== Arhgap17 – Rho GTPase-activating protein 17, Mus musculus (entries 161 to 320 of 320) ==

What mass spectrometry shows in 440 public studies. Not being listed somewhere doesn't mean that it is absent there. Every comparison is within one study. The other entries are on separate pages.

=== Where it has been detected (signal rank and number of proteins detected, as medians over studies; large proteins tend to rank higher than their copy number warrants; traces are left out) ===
- AML12 cells — no. 2600 of 5600 (2 studies, 2500 to 2600)
- Th17 cells — no. 2700 of 6000 (1 study)
- gastrocnemius muscle — no. 2200 of 4100 (3 studies, 1800 to 3400)
- lung tumor — no. 2600 of 5500 (1 study)
- osteoclasts — no. 2100 of 3400 (1 study)
- lung adenocarcinoma cells — no. 2600 of 5500 (1 study)
- skeletal muscle — no. 2200 of 3700 (10 studies, middle half 2000 to 2600)
- proximal colon — no. 2800 of 5900 (1 study)
- colon epithelium (Mus musculus with Citrobacter rodentium) — no. 2900 of 6300 (1 study)
- reprogrammed hepatocytes — no. 2200 of 3800 (1 study)
- LM3 cells — no. 2700 of 5800 (1 study)
- cortical thymic epithelial cells — no. 2000 of 2900 (1 study)
- Pfa1 embryonic fibroblasts — no. 1900 of 2800 (1 study)
- circle of Willis — no. 2300 of 4000 (1 study)
- left atrium — no. 2700 of 5300 (2 studies, 2200 to 3200)
- kidney — no. 2800 of 5800 (19 studies, middle half 2300 to 3000)
- sublingual gland — no. 2300 of 3900 (1 study)
- neural stem cells — no. 2900 of 6200 (2 studies, 2100 to 3700)
- liver — no. 2800 of 5700 (53 studies, middle half 2200 to 3100)
- calvarial osteoblasts — no. 2600 of 4800 (1 study)
- submandibular gland — no. 2300 of 3900 (1 study)
- GT1-7 cells — no. 2300 of 3700 (1 study)
- embryonic stem cells — no. 2800 of 5500 (16 studies, middle half 2400 to 3000)
- astrocytes — no. 3100 of 6800 (2 studies, 1900 to 4300)
- right atrium — no. 2800 of 5500 (2 studies, 2200 to 3400)
- quadriceps muscle — no. 2400 of 4200 (2 studies, 2000 to 2900)
- muscle-tendon junction — no. 2200 of 3400 (1 study)
- activated splenocytes — no. 2800 of 5000 (1 study)
- B16 cells — no. 2900 of 5600 (1 study)
- Y1 cells — no. 2300 of 3400 (1 study)
- soleus muscle — no. 2800 of 4900 (4 studies, 2200 to 3500)
- fibroblasts — no. 3600 of 7900 (1 study)
- intestinal epithelial cells — no. 3400 of 7300 (1 study)
- Hepa 1-6 cells — no. 3200 of 6100 (2 studies, 3000 to 3400)
- right ventricle — no. 2900 of 4900 (2 studies, 2600 to 3200)
- nucleus pulposus — no. 2700 of 4300 (1 study)
- cardiomyocytes — no. 3200 of 5800 (2 studies, 3000 to 3300)
- intestinal organoids — no. 3100 of 5300 (2 studies, 2900 to 3200)
- heart — no. 3000 of 4900 (12 studies, middle half 2400 to 3300)
- gastruloids — no. 3000 of 5000 (1 study)
- cardiac outflow tract — no. 3400 of 6200 (1 study)
- small intestine epithelium — no. 2800 of 4200 (2 studies, 2300 to 3300)
- CLU177 cells — no. 2800 of 4100 (1 study)
- left ventricle — no. 3000 of 4900 (3 studies, 2300 to 3700)
- preMegE bone marrow progenitors — no. 2800 of 4200 (1 study)
- spinal cord stem cell cultures — no. 3000 of 4900 (1 study)
- Pfa1 cells — no. 2800 of 4100 (1 study)
- NSC-34 cells — no. 3500 of 6300 (1 study)
- heart left ventricle — no. 3000 of 4600 (2 studies, 2600 to 3400)
- striatum — no. 4000 of 7800 (3 studies, 3800 to 5700)
- spinal cord neural stem cells — no. 3300 of 5400 (1 study)
- embryonic cerebral cortex — no. 3800 of 6200 (2 studies, 3300 to 4300)
- CGR8 cells — no. 3800 of 6000 (1 study)
- MEF cells — no. 3500 of 5100 (1 study)
- neuroblastoma tumor — no. 4500 of 8200 (2 studies, 4200 to 4800)
- pancreatic epithelial cells — no. 3700 of 5400 (1 study)
- hippocampus — no. 4200 of 6800 (7 studies, 1900 to 5300)
- hepatocytes — no. 4300 of 7100 (2 studies, 4200 to 4400)
- Neuro-2a cells — no. 4400 of 7200 (2 studies, 4200 to 4600)
- retina — no. 4400 of 7300 (1 study)
- round spermatids — no. 4100 of 6100 (2 studies, 3600 to 4500)
- cerebellum — no. 4300 of 6800 (2 studies, 4300 to 4400)
- cerebral cortex — no. 5200 of 8600 (1 study)
- brain — no. 5200 of 8000 (6 studies, 4300 to 5400)
- thalamus — no. 5800 of 8800 (1 study)

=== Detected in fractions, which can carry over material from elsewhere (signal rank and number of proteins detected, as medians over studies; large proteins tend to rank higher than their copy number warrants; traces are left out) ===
- bone marrow, cytoplasm — no. 710 of 7300 (1 study)
- bone marrow-derived dendritic cells, phagosomes — no. 500 of 2300 (1 study)
- bone marrow-derived macrophages, phagosomes — no. 580 of 2100 (1 study)
- bone marrow, membranes — no. 1300 of 8500 (1 study)
- J774 macrophages, light membranes — no. 880 of 3100 (1 study)
- brain endothelial cells, extracellular vesicles — no. 1100 of 4900 (1 study)
- MH-S cells, extracellular vesicles — no. 1300 of 4300 (1 study)
- gonadal white adipocytes, culture medium — no. 1600 of 6900 (1 study)
- lung, nuclear extract — no. 1700 of 7400 (1 study)
- embryonic stem cells, chromatin — no. 2200 of 7900 (1 study)

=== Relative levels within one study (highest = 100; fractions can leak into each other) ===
- podocytes 100, glomerular endothelial cells 86, mesangial cells 40
- spleen 100, thymus 8, lung 8
- cultured microglia 100, microglia 71, BV-2 cells 31
- spleen 100, bone marrow 84, gonadal adipose tissue 77, small intestine 76, down to brain 24
- dorsal root ganglion 100, sciatic nerve 93, paw skin 81, dorsal spinal cord 39
- olfactory bulb 100, septum 68, striatum 57, tectum 57, down to frontal cortex 45
- fractions of 4T1 cells: large extracellular vesicles 100, small extracellular vesicles 69, blebbisomes 58, 2800 g pellet 46, down to motile vesicles 30

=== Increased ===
- splenic follicular B cells from mice, sorted and activated in culture with anti-IgM and IL-4 for 24 h | Myc knockout vs control | 1.5-fold (n=3)
- blastocysts from C57BL/6J female x PWK/PhJ male mice, cultured in vitro from 8-cell embryos vs full-grown oocytes of C57BL/6J female mice | blastocyst vs full-grown oocyte | 1.6-fold (n=2)
- epididymal visceral white adipose tissue of mice | 8 weeks high-fat diet vs 8 weeks regular chow | 2.9-fold (n=5)
- kidney of adult mice | unilateral ureteral obstruction vs sham operation | 3-fold (n=5)
- mouse kidney medullary (KM) cells | ethanol vs untreated, in wild-type cells | 2.5-fold (n=3)
- livers of 5-week-old HyD-LIR flox/flox mice | hepatocyte-specific HyD-LIR-Venus expression (Alb-Cre) vs HyD-LIR flox/flox control without Cre | 2.3-fold
- cytoplasmic fraction of livers from 3-month-old C57BL/6 mice | hepatocyte-specific Atg7 knockout vs control | 1.7-fold
- mouse macrophages in culture | Neisseria OMVs (50 µg/mL, 24 h) vs PBS | 1.6-fold (n=3)
- sorted blood reticulocytes of mice | Ube2h conditional knockout (Vav1-Cre) vs wild type | 1.5-fold (n=3)
- sorted blood reticulocytes of mice | Maea conditional knockout (Vav1-Cre) vs wild type | 1.7-fold (n=2)
- right ventricle of mice | Pkp2 conditional knockout vs control | 1.3-fold (n=5)
- spleen of C57BL/6J mice | 4 weeks vs 1 week of age | 2.2-fold (n=10)
- testis of six-week-old male C57 mice | NHWD870 (4 mg/kg, 3 weeks) vs untreated | 1.4-fold (n=3)
- visceral white adipose tissue of adult male C57BL/6 mice | high-fat diet vs control diet | 1.6-fold (n=6)

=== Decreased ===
- primary B cells from mouse lymph nodes | activated vs naive | 1.5-fold (n=3)
- CD19+ B cells sorted from lymph nodes of adult C57BL/6 mice | LPS and IL-4 (24 h) vs naive | 1.6-fold (n=3)
- splenic CD23+ B cells from mice, purified and stimulated in vitro | TLR9 ligand added vs none, in wild-type B cells stimulated with anti-IgM and anti-CD40 | 1.3-fold (n=4)
- B cells purified from lymph nodes of adult C57BL/6 mice | anti-CD40 + IL-4 (40 h) vs naive | 2-fold (n=3)
- B cells purified from lymph nodes of adult C57BL/6 mice | anti-IgM (40 h) vs naive | 1.6-fold (n=3)
- B cells purified from lymph nodes of adult C57BL/6 mice | anti-IgM + anti-CD40 (40 h) vs naive | 2.2-fold (n=3)
- B cells purified from lymph nodes of adult C57BL/6 mice | anti-IgM + anti-CD40 + IL-4 (40 h) vs naive | 2.6-fold (n=3)
- B cells purified from lymph nodes of adult C57BL/6 mice | anti-IgM + IL-4 (40 h) vs naive | 2.2-fold (n=3)
- sorted CD45-intermediate B220-intermediate IgM-negative pro- and pre-B cell precursors from bone marrow of mice | leukemia with heterozygous mutant IL7R vs control pro/pre-B cells | 2.7-fold (n=3)
- sorted CD45-intermediate B220-intermediate IgM-negative pro- and pre-B cell precursors from bone marrow of mice | leukemia with homozygous mutant IL7R vs control pro/pre-B cells | 3.4-fold (n=3)
- C2C12 mouse myoblast cells | Zbed6 knockout vs wild type | 1.8-fold
- EpCAM+ colonic epithelial cells sorted from distal colon of C57BL/6 mice | wild-type C. rodentium-attached cells (6 dpi) vs uninfected | 1.8-fold (n=3)
- EpCAM+ colonic epithelial cells sorted from distal colon of C57BL/6 mice | CRM12 C. rodentium-attached cells (6 dpi) vs uninfected | 1.9-fold (n=3)
- immortalized mouse embryonic fibroblasts | Clpp knockout vs control, both with non-targeting siRNA | quantified only in control (n=3)
- immortalized mouse embryonic fibroblasts | Lonp1 siRNA knockdown (48 h) vs non-targeting siRNA | quantified only in control (n=3)
- immortalized mouse embryonic fibroblasts | Clpp knockout plus Lonp1 knockdown vs control | quantified only in control (n=3)
- mouse embryonic stem cells (E14TG2a) differentiated towards epiblast-like cells | 48 h of epiblast-like cell induction vs untreated | 1.9-fold (n=4)
- mouse embryonic stem cells (E14TG2a) differentiated towards epiblast-like cells | 72 h of epiblast-like cell induction vs untreated | 2-fold (n=4)
- mouse E14Tg2a embryonic stem cells | serum/LIF steady state vs 2iL ground state | 1.7-fold (n=3)
- mouse E14Tg2a embryonic stem cells | epiblast-like stem cells (72 h) vs 2iL ground state | 1.7-fold (n=3)
- mouse E14Tg2a embryonic stem cells | 2iL to serum/LIF for 3 days vs 2iL | 2.3-fold (n=3)
- mouse E14Tg2a embryonic stem cells | 2iL to serum/LIF for 7 days vs 2iL | 2.1-fold (n=3)
- immortalized mouse macrophages (wild type) | LPS (24 h) vs untreated | 1.6-fold (n=3)
- immortalized mouse macrophages with CRISPR MARCKS knockout | LPS (24 h) vs untreated, in MARCKS knockout cells | 1.5-fold (n=3)
- liver of female Lal-/- (lysosomal acid lipase-deficient) mice | lanifibranor (30 mg/kg, 21 days) vs vehicle | 1.7-fold (n=4)
- mouse NIH-3T3 fibroblasts | valinomycin vs vehicle | 1.9-fold (n=3)
- primary hepatocytes isolated from liver of adult male C57BL/6NTac mice and 2D-cultured vs liver of adult male C57BL/6NTac mice | 24 h 2D culture of primary hepatocytes vs whole liver | 5.7-fold (n=8)
- sorted male germ cells from mouse testis | zygotene vs leptotene spermatocytes | 1.7-fold (n=3)

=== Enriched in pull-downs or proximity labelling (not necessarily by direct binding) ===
- streptavidin pull-downs of TurboID-biotinylated proteins from mouse N2a neuroblastoma cells stably expressing TurboID, labelled with 50 µM biotin for 30 min | BIN1 isoform 1-TurboID vs cytosolic TurboID proximity labeling | 3.7-fold (n=3)
- streptavidin pull-downs from plantar paw skin of adult mice fed biotin water | Advillin-Cre TurboID vs Cre-negative control, both given biotin water | quantified only in TurboID peripheral terminals (n=9)

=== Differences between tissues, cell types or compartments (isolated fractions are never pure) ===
- extracellular vesicles from mouse 4T1 breast cancer cells | MoVes vs small EVs | 2.1-fold lower (n=3)
- extracellular vesicles from mouse 4T1 breast cancer cells | MoVes vs large EVs | 3.9-fold lower (n=3)
- Mus musculus | isolated brain endothelial cells vs full brain tissue | 12-fold higher (n=4)
- Mus musculus | GFP-positive interneurons vs GFP-negative cells, both from sham mice | 3-fold lower (n=6)
- Mus musculus | GFP-positive interneurons vs GFP-negative cells, both sham | 2.5-fold lower (n=6)
- Mus musculus | dorsal spinal cord vs dorsal root ganglia | 2.5-fold lower (n=6)
- Mus musculus | villi vs crypts, both pair-fed | 1.7-fold higher (n=7)
- Mus musculus | liver vs brain | 1.6-fold lower (n=2)
- Mus musculus nuclear extract | lung vs liver, ZT7 | 1.9-fold higher (n=3)
- Mus musculus nuclear extract | lung vs liver, ZT10 | 2.1-fold higher (n=3)
- Mus musculus | mesangial cells vs endothelial cells | 2.1-fold lower (n=5)
- mouse neural stem cells | nucleus vs whole cell input | 1.5-fold lower (n=4)
- Mus musculus | sorted mast cells vs total peritoneal exudate cells | 2-fold lower (n=6)
- Mus musculus | pDC vs cDC1 | 1.9-fold higher (n=4)
- Mus musculus | pDC vs cDC2 | 2.7-fold higher (n=4)
- Mus musculus T-cell blasts | TIS vs parental cell lysate | 14-fold higher (n=3)
- Mus musculus | thymus vs spleen | 12-fold lower (n=3)

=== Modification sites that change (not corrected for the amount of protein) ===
- S162 phosphorylation (Q3UIA2): mouse 3T3-L1 adipocytes differentiated in culture | dexamethasone vs untreated, both unstimulated | 4.5-fold higher (n=4)
- S162 phosphorylation (Q3UIA2): mouse 3T3-L1 adipocytes differentiated in culture | antimycin A vs untreated, both unstimulated | 12-fold higher (n=4)
- S171 phosphorylation (Q3UIA2): mouse 3T3-L1 adipocytes differentiated in culture | dexamethasone vs untreated, both insulin-stimulated | 1.6-fold higher (n=4)
- S570 phosphorylation (Q3UIA2): mouse embryonic stem cells (E14TG2a) differentiated towards epiblast-like cells | 72 h of epiblast-like cell induction vs untreated | 2.1-fold lower (n=4)
- S574 phosphorylation (Q3UIA2): ULK1/ULK2 double knockout mouse embryonic fibroblasts | HBSS starvation (1 h) vs fed DMEM, in ULK1-re-expressing cells | 1.7-fold higher (n=5)
- S575 phosphorylation (Q3UIA2): mouse embryonic stem cells (E14TG2a) differentiated towards epiblast-like cells | 72 h of epiblast-like cell induction vs untreated | 5.7-fold lower (n=4)
- S625 phosphorylation (Q3UIA2): mouse Ba/F3 pro-B cells expressing JAK2 | JAK2 V617F vs wild-type JAK2, both untreated | 4-fold higher (n=4)
- S656 phosphorylation (Q3UIA2): mouse Ba/F3 cells expressing FLT3-ITD with the insertion in the tyrosine kinase domain | quizartinib (24 h) vs untreated | 4.2-fold lower (n=4)
- S671 phosphorylation (Q3UIA2): mouse Ba/F3 pro-B cells expressing JAK2 | EPO vs untreated, wild-type JAK2 | 2.4-fold higher (n=4)
- S739 phosphorylation (Q3UIA2): mouse embryonic stem cells (E14TG2a) differentiated towards epiblast-like cells | 24 h of epiblast-like cell induction vs untreated | 2.6-fold lower (n=4)
- S739 phosphorylation (Q3UIA2): mouse embryonic stem cells (E14TG2a) differentiated towards epiblast-like cells | 72 h of epiblast-like cell induction vs untreated | 6.1-fold lower (n=4)
- T730 phosphorylation (Q3UIA2): Erk1-knockout, Erk2-null mouse embryonic stem cells expressing analogue-sensitive Erk2 Q103A and inducible cRAF-ErT2 | 4OHT induction of cRAF-ErT2 (2 h) vs non-induced, both with DMSO | 1.3-fold higher (n=3)
- T734 phosphorylation (Q3UIA2): 3T3-L1 adipocytes differentiated in culture from fibroblasts | BCNU and auranofin (2 h) vs untreated, both stimulated with insulin | 4.3-fold higher (n=4)
- T734 phosphorylation (Q3UIA2): mouse embryonic stem cells (E14TG2a) differentiated towards epiblast-like cells | 24 h of epiblast-like cell induction vs untreated | 3.6-fold lower (n=4)
- T734 phosphorylation (Q3UIA2): mouse embryonic stem cells (E14TG2a) differentiated towards epiblast-like cells | 72 h of epiblast-like cell induction vs untreated | 5-fold lower (n=4)
- T736 phosphorylation (Q3UIA2): mouse 3T3-L1 adipocytes differentiated in culture | dexamethasone vs untreated, both insulin-stimulated | 1.5-fold lower (n=4)
- T736 phosphorylation (Q3UIA2): mouse embryonic stem cells (E14TG2a) differentiated towards epiblast-like cells | 72 h of epiblast-like cell induction vs untreated | 4.8-fold lower (n=4)